## IST1 homolog (IST1) in Bos taurus

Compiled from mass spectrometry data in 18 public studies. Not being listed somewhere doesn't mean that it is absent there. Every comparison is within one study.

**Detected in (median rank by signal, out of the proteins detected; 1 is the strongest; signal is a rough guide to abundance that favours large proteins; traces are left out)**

- kidney — no. 1200 of 5200 (1 study)
- endometrial epithelial cells — no. 720 of 1700 (1 study)
- cumulus cells — no. 910 of 2100 (1 study)
- rumen epithelium — no. 1100 of 3000 (1 study)
- myoblasts — no. 1500 of 4800 (1 study)
- 4-6 cell embryo — no. 950 of 1600 (1 study)
- milk somatic cells — no. 940 of 1500 (1 study)
- MDBK cells — no. 1400 of 3100 (1 study)
- MDBK cells (Bos taurus with Caprine alphaherpesvirus 1) — no. 1400 of 3100 (1 study)
- 8-12 cell embryo — no. 1000 of 1600 (1 study)
- embryo — no. 1100 of 1700 (1 study)
- anterior pituitary — no. 1600 of 3800 (1 study)
- blastocyst — no. 1300 of 2200 (2 studies)
- granulosa cells — no. 1800 of 4100 (1 study)
- testis — no. 2200 of 4400 (1 study)
- arcuate nucleus — no. 2300 of 4300 (1 study)

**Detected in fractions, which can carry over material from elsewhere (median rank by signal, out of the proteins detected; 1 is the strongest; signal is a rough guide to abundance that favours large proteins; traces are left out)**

- milk, extracellular vesicles — no. 36 of 500 (1 study)
- BL20 cells, extracellular vesicles (Bos taurus with Theileria annulata) — no. 120 of 810 (1 study)
- seminal plasma, extracellular vesicles — no. 210 of 1800 (1 study)
- uterine fluid, extracellular vesicles — no. 420 of 2100 (1 study)